Title: Rhinovirus C15 infection versus mock: basolateral medium metabolites of differentiated human airway epithelium at 24 hours

Differentiated primary human bronchial epithelial cultures grown at an air-liquid interface were infected with human rhinovirus C15 or mock-infected. Their basolateral medium was sampled 24 hours later. Rhinoviruses remodel host membranes to build their replication sites, and this draws on cellular lipid synthesis.

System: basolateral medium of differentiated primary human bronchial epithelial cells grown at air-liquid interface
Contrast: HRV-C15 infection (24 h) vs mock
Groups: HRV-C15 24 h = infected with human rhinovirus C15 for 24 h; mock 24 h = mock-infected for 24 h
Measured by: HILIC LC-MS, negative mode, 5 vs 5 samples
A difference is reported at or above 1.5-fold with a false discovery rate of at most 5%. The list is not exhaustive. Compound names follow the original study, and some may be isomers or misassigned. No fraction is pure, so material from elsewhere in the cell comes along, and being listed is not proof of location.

Of 31 compounds compared, 1 was higher and none lower in “HRV-C15 24 h” than in “mock 24 h”.

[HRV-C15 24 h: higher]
Phosphoethanolamine — 1.6x, 5/5 agree, q=0.005

Phosphoethanolamine rises with infection. It is an intermediate of the CDP-ethanolamine route to phosphatidylethanolamine, a major membrane phospholipid, which fits increased membrane lipid turnover in infected cells.